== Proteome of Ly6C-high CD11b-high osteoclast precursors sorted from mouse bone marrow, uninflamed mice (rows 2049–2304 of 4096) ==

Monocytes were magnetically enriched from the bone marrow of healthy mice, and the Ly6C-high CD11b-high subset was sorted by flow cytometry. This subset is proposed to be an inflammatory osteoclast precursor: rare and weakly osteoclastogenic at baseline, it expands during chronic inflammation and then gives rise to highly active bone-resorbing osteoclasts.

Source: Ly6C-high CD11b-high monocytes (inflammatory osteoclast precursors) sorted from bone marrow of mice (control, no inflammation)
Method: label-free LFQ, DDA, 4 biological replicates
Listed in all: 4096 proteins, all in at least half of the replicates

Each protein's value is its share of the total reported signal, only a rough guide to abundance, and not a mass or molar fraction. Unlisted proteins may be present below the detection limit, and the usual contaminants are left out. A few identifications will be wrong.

Eps15l1 | 34 ppm
Cdc73 | 34 ppm
Iars2 | 34 ppm
Asf1b | 34 ppm
Appl1 | 34 ppm
Samm50 | 34 ppm
Dynlt1 | 34 ppm
Eef1e1 | 34 ppm
Faf1 | 34 ppm
Sra1 | 34 ppm
Ubap2 | 34 ppm
Itga1 | 34 ppm
Cmas | 34 ppm
Clic4 | 34 ppm
Polr2e | 34 ppm
Slfn9 | 34 ppm
Ttn | 34 ppm
Ddx47 | 34 ppm
Chd1 | 34 ppm
Q8WUR0 – Protein C19orf12 homolog | 34 ppm
Nipbl | 33 ppm
Bin1 | 33 ppm
Gnai3 | 33 ppm
Ndufa11 | 33 ppm
Degs1 | 33 ppm
Adnp | 33 ppm
Vat1 | 33 ppm
Ccdc22 | 33 ppm
Epn1 | 33 ppm
Nup160 | 33 ppm
Txndc12 | 33 ppm
Eri1 | 33 ppm
Gfm1 | 33 ppm
Kif15 | 33 ppm
Tbcb | 33 ppm
Nploc4 | 33 ppm
Ssu72 | 33 ppm
Rgs14 | 33 ppm
Rrm2 | 33 ppm
Ndufb8 | 33 ppm
Pmpcb | 33 ppm
Kif11 | 33 ppm
Ppp2r5c | 33 ppm
Lage3 | 33 ppm
Stag1 | 33 ppm
Nrbp1 | 33 ppm
Ehd1 | 33 ppm
Chmp1a | 32 ppm
Rad23a | 32 ppm
Arih1 | 32 ppm
Larp4b | 32 ppm
Gmip | 32 ppm
Ube2g2 | 32 ppm
Osgep | 32 ppm
Lrrc25 | 32 ppm
Slc25a1 | 32 ppm
Npepl1 | 32 ppm
Pold3 | 32 ppm
Gbp2 | 32 ppm
Arglu1 | 32 ppm, found in 3 of 4
Ndufs7 | 32 ppm
Srgap2 | 32 ppm
Safb2 | 32 ppm
Qrich1 | 32 ppm
Brat1 | 32 ppm
Fam50a | 32 ppm
Zbp1 | 32 ppm
Aqr | 32 ppm
Mfsd10 | 32 ppm
Hectd1 | 32 ppm
Ctbp2 | 32 ppm
Stim1 | 32 ppm
Ciapin1 | 32 ppm
Isg20l2 | 32 ppm
Rps6ka5 | 32 ppm
Luc7l | 32 ppm
Cmtr1 | 31 ppm
Bop1 | 31 ppm
Ppp5c | 31 ppm
Dck | 31 ppm
Wdr12 | 31 ppm
Dna2 | 31 ppm
Mdp1 | 31 ppm
Atp5pf | 31 ppm
Dpy19l1 | 31 ppm
Sp1 | 31 ppm
Specc1 | 31 ppm
Babam2 | 31 ppm
Papola | 31 ppm
Nup107 | 31 ppm
Ube4b | 31 ppm
Glrx | 31 ppm
Nek7 | 31 ppm
Keap1 | 31 ppm
Msr1 | 31 ppm
Cpsf1 | 31 ppm
Thumpd1 | 31 ppm
Map4k4 | 31 ppm
Aup1 | 31 ppm
Tubg1/Tubg2 | 31 ppm
Ubl5 | 31 ppm
Atp5mk | 31 ppm
Lsm3 | 31 ppm
Acsl5 | 31 ppm
Eif2b4 | 31 ppm
Slc25a10 | 31 ppm
RtcA | 31 ppm
Ubxn4 | 31 ppm
C1qbp | 31 ppm
Nrm | 31 ppm
Rbpj | 31 ppm
Ppp1cc | 31 ppm
Ppwd1 | 31 ppm
Dbt | 31 ppm
Btf3l4 | 31 ppm
Ppp4r2 | 31 ppm
Rras | 31 ppm
Smad2 | 30 ppm
Babam1 | 30 ppm
Nudt5 | 30 ppm
Eny2 | 30 ppm
Ptpre | 30 ppm
Commd2 | 30 ppm
Comt | 30 ppm
Cnpy4 | 30 ppm
Ap2s1 | 30 ppm, found in 3 of 4
Tm9sf4 | 30 ppm
Hmox1 | 30 ppm
Lrrc8d | 30 ppm
Yif1b | 30 ppm
Sde2 | 30 ppm, found in 3 of 4
Fdxr | 30 ppm
Ndufb7 | 30 ppm
Ptpn7 | 30 ppm
Bcl2l13 | 30 ppm
Mthfd2 | 30 ppm
Osbpl9 | 30 ppm
Gbp7 | 30 ppm
Osbpl11 | 30 ppm
Ubl4a | 30 ppm
Brix1 | 30 ppm
Clip1 | 30 ppm
Mesd | 30 ppm
Kif2c | 30 ppm
Mad2l1 | 30 ppm
Blvrb | 30 ppm
Emc2 | 30 ppm
Ndufs8 | 30 ppm
Stxbp3 | 29 ppm
Stx12 | 29 ppm
Nup54 | 29 ppm
Samsn1 | 29 ppm
Eed | 29 ppm
Tra2a | 29 ppm
Pgrmc2 | 29 ppm
Tut7 | 29 ppm
Arpp19 | 29 ppm
Igbp1 | 29 ppm
Ndufa2 | 29 ppm
Acy1 | 29 ppm
Washc5 | 29 ppm
Igsf6 | 29 ppm
Kdm1a | 29 ppm
As3mt | 29 ppm
Fcho2 | 29 ppm
Apob | 29 ppm
Polr2c | 29 ppm
Trappc3 | 29 ppm
Dgkz | 29 ppm
Nfu1 | 29 ppm
Foxk1 | 29 ppm
Exoc8 | 29 ppm
Prmt5 | 29 ppm
H2-Q4 | 29 ppm
Rbm28 | 29 ppm
Pdhx | 29 ppm
Nt5c2 | 29 ppm
Tmem33 | 29 ppm
Cdca8 | 29 ppm
Yy1 | 29 ppm, found in 3 of 4
Pira2 | 28 ppm
Rap1gap2 | 28 ppm
Nosip | 28 ppm
Nt5c3a | 28 ppm, found in 2 of 4
Decr1 | 28 ppm
Elp1 | 28 ppm
Cnot9 | 28 ppm
Zc3h15 | 28 ppm
Sfxn3 | 28 ppm
Pura | 28 ppm
Tmem109 | 28 ppm
Tmem30a | 28 ppm, found in 3 of 4
Tomm22 | 28 ppm
Otulinl | 28 ppm
Dctn4 | 28 ppm
Osbpl8 | 28 ppm
Acyp1 | 28 ppm
Hmbs | 28 ppm
Ahcyl2 | 28 ppm
Ccl6 | 28 ppm
Nvl | 28 ppm
Acot8 | 28 ppm
Pcca | 28 ppm
Pon2 | 28 ppm
Syne1 | 28 ppm
Tyms | 28 ppm
Nop9 | 28 ppm
Rad50 | 28 ppm
Oas1a | 28 ppm
Tsfm | 28 ppm
Ilkap | 28 ppm
Ctr9 | 28 ppm
Twf1 | 28 ppm
Pelp1 | 28 ppm
Ndufc2 | 28 ppm
Clec12a | 28 ppm
Myef2 | 27 ppm
Gm14325 | 27 ppm
Polr2i | 27 ppm
Gla | 27 ppm
Sec11a | 27 ppm
Hook3 | 27 ppm
Mospd2 | 27 ppm
Cep55 | 27 ppm
Slc4a1ap | 27 ppm
Ppp1r10 | 27 ppm
FRRS1 | 27 ppm
Tspo | 27 ppm, found in 3 of 4
Ate1 | 27 ppm
Atp6v1f | 27 ppm
Kpna4 | 27 ppm
Znfx1 | 27 ppm, found in 3 of 4
Anapc1 | 27 ppm
Crnkl1 | 27 ppm
Fcer1g | 27 ppm, found in 3 of 4
Gtf2f1 | 27 ppm
Ndufs6 | 27 ppm, found in 3 of 4
Acbd3 | 27 ppm
Cngb1 | 27 ppm, found in 3 of 4
Tmed5 | 27 ppm
Szrd1 | 27 ppm
Ankhd1 | 27 ppm
Nup62 | 27 ppm
Ddrgk1 | 27 ppm
Hagh | 27 ppm
Tram1 | 27 ppm
Ube2z | 27 ppm
Lrrc40 | 26 ppm
Ythdc1 | 26 ppm
Galk2 | 26 ppm
Crocc2 | 26 ppm
Chmp5 | 26 ppm
Enoph1 | 26 ppm
Nbeal2 | 26 ppm
Nubp2 | 26 ppm
Ankle2 | 26 ppm